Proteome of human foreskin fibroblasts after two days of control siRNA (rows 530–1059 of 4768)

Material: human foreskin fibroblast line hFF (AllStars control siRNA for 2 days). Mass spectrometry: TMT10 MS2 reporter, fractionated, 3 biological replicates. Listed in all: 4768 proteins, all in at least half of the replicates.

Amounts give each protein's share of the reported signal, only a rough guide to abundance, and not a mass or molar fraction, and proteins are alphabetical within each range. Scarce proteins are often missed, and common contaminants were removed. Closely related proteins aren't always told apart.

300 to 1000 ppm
gene	name
ABCF1	ATP-binding cassette sub-family F member 1
ACIN1	Apoptotic chromatin condensation inducer in the nucleus
ACO1	Cytoplasmic aconitate hydratase
ACOT7	Cytosolic acyl coenzyme A thioester hydrolase
ACSL3	Fatty acid CoA ligase Acsl3
ACSL4	Long-chain-fatty-acid--CoA ligase 4
ACTG1	Actin, cytoplasmic 2
ACTR1A	Alpha-centractin
ADAR	Double-stranded RNA-specific adenosine deaminase
ADK	Adenosine kinase
ADSS2	Adenylosuccinate synthetase isozyme 2
AHSA1	Activator of 90 kDa heat shock protein ATPase homolog 1
AIMP1	Aminoacyl tRNA synthase complex-interacting multifunctional protein 1
AK2	Adenylate kinase 2, mitochondrial
AKAP12	A-kinase anchor protein 12
ALDH9A1	4-trimethylaminobutyraldehyde dehydrogenase
ANXA7	Annexin A7
AP2M1	AP-2 complex subunit mu
AP3B1	AP-3 complex subunit beta-1
AP3D1	AP-3 complex subunit delta-1
APEH	Acylamino-acid-releasing enzyme
APEX1	DNA repair nuclease/redox regulator APEX1
APMAP	Adipocyte plasma membrane-associated protein
APPL2	DCC-interacting protein 13-beta
ASCC3	Activating signal cointegrator 1 complex subunit 3
ATP1B3	Sodium/potassium-transporting ATPase subunit beta-3
ATP5PB	ATP synthase peripheral stalk subunit b, mitochondrial
ATP5PD	ATP synthase peripheral stalk subunit d, mitochondrial
ATP6V1A	V-type proton ATPase catalytic subunit A
ATP6V1B2	V-type proton ATPase subunit B, brain isoform
ATXN2L	Ataxin-2-like protein
BAG2	BAG family molecular chaperone regulator 2
BGN	Biglycan
BSG	Basigin
CACYBP	Calcyclin-binding protein
CAMK2D	Calcium/calmodulin-dependent protein kinase type II subunit delta
CAV1	Caveolin-1
CBR1	Carbonyl reductase [NADPH] 1
CBX3	Chromobox protein homolog 3
CCAR2	Cell cycle and apoptosis regulator protein 2
CCDC47	PAT complex subunit CCDC47
CD109	CD109 antigen
CD59	CD59 glycoprotein
CDV3	Protein CDV3 homolog
CEP170	Centrosomal protein of 170 kDa
CFL2	Cofilin-2
CLIP1	CAP-Gly domain-containing linker protein 1
CNDP2	Cytosolic non-specific dipeptidase
CNN2	Calponin-2
CNP	2',3'-cyclic-nucleotide 3'-phosphodiesterase
COMT	Catechol O-methyltransferase
COPS4	COP9 signalosome complex subunit 4
CPNE3	Copine-3
DAB2	Disabled homolog 2
DBNL	Drebrin-like protein
DCTN2	Dynactin subunit 2
DDAH1	N(G),N(G)-dimethylarginine dimethylaminohydrolase 1
DDX19A	ATP-dependent RNA helicase DDX19A
DDX23	Probable ATP-dependent RNA helicase DDX23
DDX39B	Spliceosome RNA helicase DDX39B
DEK	Protein DEK
DHX15	ATP-dependent RNA helicase DHX15
DIAPH1	Protein diaphanous homolog 1
DLST	Dihydrolipoyllysine-residue succinyltransferase component of 2-oxoglutarate dehydrogenase complex, mitochondrial
DNAJA2	DnaJ homolog subfamily A member 2
DNAJC13	DnaJ homolog subfamily C member 13
DNAJC3	DnaJ homolog subfamily C member 3
DNM1L	Dynamin-1-like protein
DNM2	Dynamin-2
DPP3	Dipeptidyl peptidase 3
EHD4	EH domain-containing protein 4
EIF2A	Eukaryotic translation initiation factor 2A
EIF2S2	Eukaryotic translation initiation factor 2 subunit 2
EIF3D	Eukaryotic translation initiation factor 3 subunit D
EIF3E	Eukaryotic translation initiation factor 3 subunit E
EIF3G	Eukaryotic translation initiation factor 3 subunit G
EIF3I	Eukaryotic translation initiation factor 3 subunit I
EIF3M	Eukaryotic translation initiation factor 3 subunit M
EIF4B	Eukaryotic translation initiation factor 4B
EIF5	Eukaryotic translation initiation factor 5
ENO2	Gamma-enolase
ERC1	ELKS/Rab6-interacting/CAST family member 1
ERP44	Endoplasmic reticulum resident protein 44
ESD	S-formylglutathione hydrolase
ETFA	Electron transfer flavoprotein subunit alpha, mitochondrial
ETFB	Electron transfer flavoprotein subunit beta
FAM114A1	Protein NOXP20
FAM120A	Constitutive coactivator of PPAR-gamma-like protein 1
FARSA	Phenylalanine--tRNA ligase alpha subunit
FARSB	Phenylalanine--tRNA ligase beta subunit
FBLN2	Fibulin-2
FKBP3	Peptidyl-prolyl cis-trans isomerase FKBP3
FLOT2	Flotillin-2
FXR1	RNA-binding protein FXR1
G3BP1	Ras GTPase-activating protein-binding protein 1
GALNT2	Polypeptide N-acetylgalactosaminyltransferase 2
GNB2	Guanine nucleotide-binding protein G(I)/G(S)/G(T) subunit beta-2
GNS	N-acetylglucosamine-6-sulfatase
GOLGA3	Golgin subfamily A member 3
GOLGA4	Golgin subfamily A member 4
GOT1	Aspartate aminotransferase, cytoplasmic
GPD2	Glycerol-3-phosphate dehydrogenase, mitochondrial
GSS	Glutathione synthetase
HDGF	Hepatoma-derived growth factor
HLA-A	HLA class I histocompatibility antigen, A alpha chain
HMGN2	Non-histone chromosomal protein HMG-17
HNRNPF	Heterogeneous nuclear ribonucleoprotein F
IARS2	Isoleucine--tRNA ligase, mitochondrial
IDH1	Isocitrate dehydrogenase [NADP] cytoplasmic
IDH2	Isocitrate dehydrogenase [NADP], mitochondrial
IFI16	Gamma-interferon-inducible protein 16
IGF2BP2	Insulin-like growth factor 2 mRNA-binding protein 2
IGF2BP3	Insulin-like growth factor 2 mRNA-binding protein 3
IKBIP	Inhibitor of nuclear factor kappa-B kinase-interacting protein
ILK	Scaffold protein ILK
IPO7	Importin-7
ITGA5	Integrin alpha-5
ITPR3	Inositol 1,4,5-trisphosphate-gated calcium channel ITPR3
KHDRBS1	KH domain-containing, RNA-binding, signal transduction-associated protein 1
KIF23	Kinesin-like protein KIF23
KRT19	Keratin, type I cytoskeletal 19
LAMA4	Laminin subunit alpha-4
LETM1	Mitochondrial proton/calcium exchanger protein
LGALS3	Galectin-3
LIMS1	LIM and senescent cell antigen-like-containing domain protein 1
LMAN2	Vesicular integral-membrane protein VIP36
LONP1	Lon protease homolog, mitochondrial
LOXL2	Lysyl oxidase homolog 2
LRPAP1	Alpha-2-macroglobulin receptor-associated protein
MACROH2A1	Core histone macro-H2A.1
MANF	Mesencephalic astrocyte-derived neurotrophic factor
MAT2A	S-adenosylmethionine synthase isoform type-2
MCM3	DNA replication licensing factor MCM3
MCM4	DNA replication licensing factor MCM4
MCM7	DNA replication licensing factor MCM7
MMP14	Matrix metalloproteinase-14
MPRIP	Myosin phosphatase Rho-interacting protein
MTAP	S-methyl-5'-thioadenosine phosphorylase
MTDH	Protein LYRIC
MXRA5	Matrix-remodeling-associated protein 5
MYDGF	Myeloid-derived growth factor
MYO1E	Unconventional myosin-Ie
MYO9B	Unconventional myosin-IXb
NAPA	Alpha-soluble NSF attachment protein
NNMT	Nicotinamide N-methyltransferase
NOMO2/NOMO3	BOS complex subunit NOMO2
NOP56	Nucleolar protein 56
NRDC	Nardilysin
NRP1	Neuropilin-1
OGDH	2-oxoglutarate dehydrogenase complex component E1
OXSR1	Serine/threonine-protein kinase OSR1
P3H1	Prolyl 3-hydroxylase 1
PABPC4	Polyadenylate-binding protein 4
PACSIN2	Protein kinase C and casein kinase substrate in neurons protein 2
PALLD	Palladin
PARP4	Protein mono-ADP-ribosyltransferase PARP4
PDHA1	Pyruvate dehydrogenase E1 component subunit alpha, somatic form, mitochondrial
PDLIM1	PDZ and LIM domain protein 1
PEBP1	Phosphatidylethanolamine-binding protein 1
PGLS	6-phosphogluconolactonase
PGM1	Phosphoglucomutase-1
PGM2	Phosphopentomutase
PGM3	Phosphoacetylglucosamine mutase
PLAA	Phospholipase A-2-activating protein
POR	NADPH--cytochrome P450 reductase
PPA1	Inorganic pyrophosphatase
PPM1G	Protein phosphatase 1G
PPP1CB	Serine/threonine-protein phosphatase PP1-beta catalytic subunit
PPP2R1A	Serine/threonine-protein phosphatase 2A 65 kDa regulatory subunit A alpha isoform
PPP2R5D	Serine/threonine-protein phosphatase 2A 56 kDa regulatory subunit delta isoform
PRDX2	Peroxiredoxin-2
PRDX3	Thioredoxin-dependent peroxide reductase, mitochondrial
PRDX4	Peroxiredoxin-4
PRKAR1A	cAMP-dependent protein kinase type I-alpha regulatory subunit
PRKAR2A	cAMP-dependent protein kinase type II-alpha regulatory subunit
PRKCA	Protein kinase C alpha type
PRMT5	Protein arginine N-methyltransferase 5
PRRC2C	Protein PRRC2C
PSAT1	Phosphoserine aminotransferase
PSMA4	Proteasome subunit alpha type-4
PSMA5	Proteasome subunit alpha type-5
PSMC3	26S proteasome regulatory subunit 6A
PSMC6	26S proteasome regulatory subunit 10B
PSMD11	26S proteasome non-ATPase regulatory subunit 11
PSMD12	26S proteasome non-ATPase regulatory subunit 12
PSMD4	26S proteasome non-ATPase regulatory subunit 4
PTGES3	Prostaglandin E synthase 3
PTK7	Inactive tyrosine-protein kinase 7
PXN	Paxillin
RAB14	Ras-related protein Rab-14
RAB3B	Ras-related protein Rab-3B
RAB3GAP1	Rab3 GTPase-activating protein catalytic subunit
RAB3GAP2	Rab3 GTPase-activating protein non-catalytic subunit
RAD23B	UV excision repair protein RAD23 homolog B
RAD50	DNA repair protein RAD50
RAP1B/RAP1BL	Ras-related protein Rap-1b
RAP1GDS1	Rap1 GTPase-GDP dissociation stimulator 1
RCN1	Reticulocalbin-1
RDX	Radixin
REXO2	Oligoribonuclease, mitochondrial
RHOA	Transforming protein RhoA
RHOC	Rho-related GTP-binding protein RhoC
RNPEP	Aminopeptidase B
RPL10	Large ribosomal subunit protein uL16
RPL12	Large ribosomal subunit protein uL11
RPL13A	Large ribosomal subunit protein uL13
RPL14	Large ribosomal subunit protein eL14
RPL18A	Large ribosomal subunit protein eL20
RPL23	Large ribosomal subunit protein uL14
RPL26L1/RPL26	Ribosomal protein uL24-like
RPL30	Large ribosomal subunit protein eL30
RPL32	Large ribosomal subunit protein eL32
RPL36A	Large ribosomal subunit protein eL42
RPL37A	Large ribosomal subunit protein eL43
RPL9	Large ribosomal subunit protein uL6
RPLP2	Large ribosomal subunit protein P2
RPN2	Dolichyl-diphosphooligosaccharide--protein glycosyltransferase subunit 2
RPS12	Small ribosomal subunit protein eS12
RPS13	Small ribosomal subunit protein uS15
RPS15A	40S ribosomal protein S15a
RPS17	Small ribosomal subunit protein eS17
RPS21	Small ribosomal subunit protein eS21
RPS25	Small ribosomal subunit protein eS25
RPS5	Small ribosomal subunit protein uS7
RRM1	Ribonucleoside-diphosphate reductase large subunit
RTN4	Reticulon-4
RTRAF	RNA transcription, translation and transport factor protein
SAE1	SUMO-activating enzyme subunit 1
SAFB	Scaffold attachment factor B1
SARS1	Serine--tRNA ligase, cytoplasmic
SART3	Spliceosome associated factor 3, U4/U6 recycling protein
SCARB2	Lysosome membrane protein 2
SCRN1	Secernin-1
SDHA	Succinate dehydrogenase [ubiquinone] flavoprotein subunit, mitochondrial
SEC13	Protein SEC13 homolog
SEC24D	Protein transport protein Sec24D
SEC63	Translocation protein SEC63 homolog
SERBP1	SERPINE1 mRNA-binding protein 1
SF3A1	Splicing factor 3A subunit 1
SF3B2	Splicing factor 3B subunit 2
SH3GL1	Endophilin-A2
SHMT2	Serine hydroxymethyltransferase, mitochondrial
SLC25A24	Mitochondrial adenyl nucleotide antiporter SLC25A24
SMARCA5	SWI/SNF-related matrix-associated actin-dependent regulator of chromatin subfamily A member 5
SMC1A	Structural maintenance of chromosomes protein 1A
SMC4	Structural maintenance of chromosomes protein 4
SMS	Spermine synthase
SNRNP70	U1 small nuclear ribonucleoprotein 70 kDa
SNRPD2	Small nuclear ribonucleoprotein Sm D2
SNX2	Sorting nexin-2
SNX6	Sorting nexin-6
SPATS2L	SPATS2-like protein
SPOCK1	Testican-1
SRP14	Signal recognition particle 14 kDa protein
SRP54	Signal recognition particle subunit SRP54
SRP68	Signal recognition particle subunit SRP68
SRRT	Serrate RNA effector molecule homolog
SRSF3	Serine/arginine-rich splicing factor 3
SSBP1	Single-stranded DNA-binding protein, mitochondrial
ST13/ST13P5/ST13P4	Hsc70-interacting protein
STMN1	Stathmin
STT3A	Dolichyl-diphosphooligosaccharide--protein glycosyltransferase subunit STT3A
SUCLA2	Succinate--CoA ligase [ADP-forming] subunit beta, mitochondrial
SUCLG2	Succinate--CoA ligase [GDP-forming] subunit beta, mitochondrial
SUGT1	Protein SGT1 homolog
SWAP70	Switch-associated protein 70
TFG	Protein TFG
TFPI2	Tissue factor pathway inhibitor 2
TJP1	Tight junction protein 1
TLN2	Talin-2
TMED10	Transmembrane emp24 domain-containing protein 10
TMED7	Transmembrane emp24 domain-containing protein 7
TMEM214	Transmembrane protein 214
TMOD3	Tropomodulin-3
TMPO	Lamina-associated polypeptide 2, isoform alpha
TNKS1BP1	182 kDa tankyrase-1-binding protein
TOP2A	DNA topoisomerase 2-alpha
TOP2B	DNA topoisomerase 2-beta
TPM2	Tropomyosin beta chain
TPM4	Tropomyosin alpha-4 chain
TRAP1	Heat shock protein 75 kDa, mitochondrial
TRIOBP	TRIO and F-actin-binding protein
TWF1	Twinfilin-1
TXLNA	Alpha-taxilin
U2AF2	Splicing factor U2AF 65 kDa subunit
UAP1	UDP-N-acetylhexosamine pyrophosphorylase
UBA2	SUMO-activating enzyme subunit 2
UBTF	Nucleolar transcription factor 1
UNC45A	Protein unc-45 homolog A
UQCRC2	Cytochrome b-c1 complex subunit 2, mitochondrial
USP9X/USP9Y	Ubiquitin carboxyl-terminal hydrolase 9X
VAPA	Vesicle-associated membrane protein-associated protein A
VAT1	Synaptic vesicle membrane protein VAT-1 homolog
VCAN	Versican core protein
WARS1	Tryptophan--tRNA ligase, cytoplasmic
WASHC2A	WASH complex subunit 2A
YWHAB	14-3-3 protein beta/alpha

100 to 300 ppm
gene_name	protein
ABCF2	ATP-binding cassette sub-family F member 2
ABI1	Abl interactor 1
ACOT9	Acyl-coenzyme A thioesterase 9, mitochondrial
ADIRF	Adipogenesis regulatory factor
ADSL	Adenylosuccinate lyase
AFG3L2	Mitochondrial inner membrane m-AAA protease component AFG3L2
AGPS	Alkyldihydroxyacetonephosphate synthase, peroxisomal
AHCYL1/AHCYL2	S-adenosylhomocysteine hydrolase-like protein 1
AKR1A1	Aldo-keto reductase family 1 member A1
ALCAM	CD166 antigen
ALYREF	THO complex subunit 4
ANKFY1	Rabankyrin-5
AP1M1	AP-1 complex subunit mu-1
AP2A2	AP-2 complex subunit alpha-2
API5	Apoptosis inhibitor 5
APP	Amyloid-beta precursor protein
ARF1/ARF3	ADP-ribosylation factor 1
ARFGAP3	ADP-ribosylation factor GTPase-activating protein 3
ARHGAP1	Rho GTPase-activating protein 1
ARHGAP18	Rho GTPase-activating protein 18
ARPC3	Actin-related protein 2/3 complex subunit 3
ARPC4	Actin-related protein 2/3 complex subunit 4
ATAD3A	ATPase family AAA domain-containing protein 3A
ATP5F1C	ATP synthase F(1) complex subunit gamma, mitochondrial
ATP5PO	ATP synthase peripheral stalk subunit OSCP, mitochondrial
ATP6V0D1	V-type proton ATPase subunit d 1
ATP6V1E1	V-type proton ATPase subunit E 1
BLVRA	Biliverdin reductase A
BZW2	eIF5-mimic protein 1
CAT	Catalase
CD63	CD63 antigen
CD9	CD9 antigen
CDC42	Cell division control protein 42 homolog
CDC42BPB	Serine/threonine-protein kinase MRCK beta
CDK1	Cyclin-dependent kinase 1
CNN1	Calponin-1
CNOT1	CCR4-NOT transcription complex subunit 1
COLGALT1	Procollagen galactosyltransferase 1
CORO1B	Coronin-1B
COTL1	Coactosin-like protein
CRIP2	Cysteine-rich protein 2
CRTAP	Cartilage-associated protein
CTNNB1	Catenin beta-1
CTNND1	Catenin delta-1
CUL1	Cullin-1
DDOST	Dolichyl-diphosphooligosaccharide--protein glycosyltransferase 48 kDa subunit
DECR1	2,4-dienoyl-CoA reductase [(3E)-enoyl-CoA-producing], mitochondrial
DNAJA1	DnaJ homolog subfamily A member 1
DNAJC8	DnaJ homolog subfamily C member 8
DPP4	Dipeptidyl peptidase 4
DTYMK	Thymidylate kinase
ECI2	Enoyl-CoA delta isomerase 2
EDF1	Endothelial differentiation-related factor 1
EIF1	Eukaryotic translation initiation factor 1
EIF2AK2	Interferon-induced, double-stranded RNA-activated protein kinase
EIF3H	Eukaryotic translation initiation factor 3 subunit H
EIF4G3	Eukaryotic translation initiation factor 4 gamma 3
ELAVL1	ELAV-like protein 1
EPB41L2	Band 4.1-like protein 2
ERGIC1	Endoplasmic reticulum-Golgi intermediate compartment protein 1
ERO1A	ERO1-like protein alpha
FABP5	Fatty acid-binding protein 5
FAP	Prolyl endopeptidase FAP
FHL1	Four and a half LIM domains protein 1
FIP1L1	
FKBP8	Peptidyl-prolyl cis-trans isomerase FKBP8
FLOT1	Flotillin-1
FUBP3	Far upstream element-binding protein 3
GBF1	Golgi-specific brefeldin A-resistance guanine nucleotide exchange factor 1
GDI1	Rab GDP dissociation inhibitor alpha
GFM1	Elongation factor G, mitochondrial
GGH	Gamma-glutamyl hydrolase
GLOD4	
GNA11	Guanine nucleotide-binding protein subunit alpha-11
GNAS	Guanine nucleotide-binding protein G(s) subunit alpha isoforms short
GOLGB1	Golgin subfamily B member 1
GOPC	Golgi-associated PDZ and coiled-coil motif-containing protein
GPC1	Glypican-1
GREM1	Gremlin-1
H1-3	Histone H1.3
HADH	Hydroxyacyl-coenzyme A dehydrogenase, mitochondrial
HCFC1	Host cell factor 1
HEXA	Beta-hexosaminidase subunit alpha
HIP1	Huntingtin-interacting protein 1
HMGB2	High mobility group protein B2
HNRNPA0	Heterogeneous nuclear ribonucleoprotein A0
HNRNPAB	Heterogeneous nuclear ribonucleoprotein A/B
HNRNPH3	Heterogeneous nuclear ribonucleoprotein H3
HNRNPUL1	Heterogeneous nuclear ribonucleoprotein U-like protein 1
HSD17B12	Very-long-chain 3-oxoacyl-CoA reductase
HSPE1	10 kDa heat shock protein, mitochondrial
IDH3A	Isocitrate dehydrogenase [NAD] subunit alpha, mitochondrial
ILF2	Interleukin enhancer-binding factor 2
IMPDH2	Inosine-5'-monophosphate dehydrogenase 2
INF2	Inverted formin-2
IPO9	Importin-9
IQGAP3	Ras GTPase-activating-like protein IQGAP3
ITGA3	Integrin alpha-3
IVD	Isovaleryl-CoA dehydrogenase, mitochondrial
KANK2	KN motif and ankyrin repeat domain-containing protein 2
KPNA2	Importin subunit alpha-1
KPNA6	Importin subunit alpha-7
LAMB2	Laminin subunit beta-2
LMAN1	Protein ERGIC-53
LPP	Lipoma-preferred partner
LRRC47	Leucine-rich repeat-containing protein 47
MARS1	Methionine--tRNA ligase, cytoplasmic
MCM2	DNA replication licensing factor MCM2
MCM5	DNA replication licensing factor MCM5
MCM6	DNA replication licensing factor MCM6
MME	Neprilysin
MRC2	C-type mannose receptor 2
MTHFD1L	Monofunctional C1-tetrahydrofolate synthase, mitochondrial
MYBBP1A	Myb-binding protein 1A
MYO5A	Unconventional myosin-Va
MYO6	Unconventional myosin-VI
NAP1L4	Nucleosome assembly protein 1-like 4
NDUFS1	NADH-ubiquinone oxidoreductase 75 kDa subunit, mitochondrial
NLN	Neurolysin, mitochondrial
NOP2	28S rRNA (cytosine(4447)-C(5))-methyltransferase
NOP58	Nucleolar protein 58
NSFL1C	NSFL1 cofactor p47
NSUN2	RNA cytosine C(5)-methyltransferase NSUN2
NUP205	Nuclear pore complex protein Nup205
NUP98	Nuclear pore complex protein Nup98-Nup96
OAT	Ornithine aminotransferase, mitochondrial
OGA	Protein O-GlcNAcase
OSBP	Oxysterol-binding protein 1
PARVA	Alpha-parvin
PBK	Lymphokine-activated killer T-cell-originated protein kinase
PCMT1	Protein-L-isoaspartate(D-aspartate) O-methyltransferase
PCYOX1	Prenylcysteine oxidase 1
PDAP1	28 kDa heat- and acid-stable phosphoprotein
PDCD11	Protein RRP5 homolog
PDCD5	Programmed cell death protein 5
PDHB	Pyruvate dehydrogenase E1 component subunit beta, mitochondrial
PEPD	Xaa-Pro dipeptidase
PFKL	ATP-dependent 6-phosphofructokinase, liver type
PFKM	ATP-dependent 6-phosphofructokinase, muscle type
PICALM	Phosphatidylinositol-binding clathrin assembly protein
PLCB3	1-phosphatidylinositol 4,5-bisphosphate phosphodiesterase beta-3
PMM2	Phosphomannomutase 2
PNP	Purine nucleoside phosphorylase
POLR2B	DNA-directed RNA polymerase II subunit RPB2
PPFIBP1	Liprin-beta-1
PPID	Peptidyl-prolyl cis-trans isomerase D
PPP1R18	Phostensin
PPP1R7	Protein phosphatase 1 regulatory subunit 7
PPP2CA	Serine/threonine-protein phosphatase 2A catalytic subunit alpha isoform
PPP5C	Serine/threonine-protein phosphatase 5
PREP	Prolyl endopeptidase
PRPF19	Pre-mRNA-processing factor 19
PRPF40A	Pre-mRNA-processing factor 40 homolog A
PRPF6	Pre-mRNA-processing factor 6
PRPS1/PRPS1L1	Ribose-phosphate pyrophosphokinase 1
PSMC4	26S proteasome regulatory subunit 6B
PSMD6	26S proteasome non-ATPase regulatory subunit 6
PSMD8	26S proteasome non-ATPase regulatory subunit 8
PTGR1	Prostaglandin reductase 1
PTGS1	Prostaglandin G/H synthase 1
PTPN23	Tyrosine-protein phosphatase non-receptor type 23
PYGL	Glycogen phosphorylase, liver form
RAB10	Ras-related protein Rab-10
RAB2A	Ras-related protein Rab-2A
RAB5C	Ras-related protein Rab-5C
RAB6A/RAB6B	Ras-related protein Rab-6A
RALY	RNA-binding protein Raly
RASA1	Ras GTPase-activating protein 1
RBBP7	Histone-binding protein RBBP7
RBM25	RNA-binding protein 25
REEP5	Receptor expression-enhancing protein 5
RHOG	Rho-related GTP-binding protein RhoG
RMDN1	Regulator of microtubule dynamics protein 1
RO60	RNA-binding protein RO60
ROCK1	Rho-associated protein kinase 1
ROCK2	Rho-associated protein kinase 2
RPA1	Replication protein A 70 kDa DNA-binding subunit
RPL19	Large ribosomal subunit protein eL19
RPL21	Large ribosomal subunit protein eL21
RPL27	Large ribosomal subunit protein eL27
RPL29	Large ribosomal subunit protein eL29
RPL34	Large ribosomal subunit protein eL34
RPS10/RPS10P5	Small ribosomal subunit protein eS10
RPS14	Small ribosomal subunit protein uS11
RPS15	Small ribosomal subunit protein uS19
RPS20	Small ribosomal subunit protein uS10
RPS23	Small ribosomal subunit protein uS12
RPS24	Small ribosomal subunit protein eS24
S100A13	Protein S100-A13
S100A4	Protein S100-A4
SEC23IP	SEC23-interacting protein
SEC24C	Protein transport protein Sec24C
SERPINB8	Serpin B8
SERPINE2	Glia-derived nexin
SET/SETSIP	Protein SET
SF3A3	Splicing factor 3A subunit 3
SH3BGRL3	SH3 domain-binding glutamic acid-rich-like protein 3
SH3KBP1	SH3 domain-containing kinase-binding protein 1
SH3PXD2B	SH3 and PX domain-containing protein 2B
SNX9	Sorting nexin-9
SPARC	SPARC
SRM	Spermidine synthase
SRPRB	Signal recognition particle receptor subunit beta
SRRM2	Serine/arginine repetitive matrix protein 2
STAT6	Signal transducer and activator of transcription 6
STXBP3	Syntaxin-binding protein 3
SUB1	Activated RNA polymerase II transcriptional coactivator p15
SYNE1	Nesprin-1
TES	Testin
THOP1	Thimet oligopeptidase
TIPRL	TIP41-like protein
TM9SF3	Transmembrane 9 superfamily member 3
TMEM43	Transmembrane protein 43
TRIM25	E3 ubiquitin/ISG15 ligase TRIM25
TRMT10C	tRNA methyltransferase 10 homolog C
TSFM	Elongation factor Ts, mitochondrial
TSG101	Tumor susceptibility gene 101 protein
TUBB3	Tubulin beta-3 chain
TXNL1	Thioredoxin-like protein 1
UBE2I	SUMO-conjugating enzyme UBC9
UBE2N/UBE2NL	Ubiquitin-conjugating enzyme E2 N
UBE2V2	Ubiquitin-conjugating enzyme E2 variant 2
UFL1	E3 UFM1-protein ligase 1
UQCRC1	Cytochrome b-c1 complex subunit 1, mitochondrial
USP7	Ubiquitin carboxyl-terminal hydrolase 7
VBP1	Prefoldin subunit 3
VDAC3	Non-selective voltage-gated ion channel VDAC3
VPS4A	Vacuolar protein sorting-associated protein 4A
WNT5A	Protein Wnt-5a
XPNPEP1	Xaa-Pro aminopeptidase 1
XRN2	5'-3' exoribonuclease 2
YKT6	Synaptobrevin homolog YKT6
ZMPSTE24	CAAX prenyl protease 1 homolog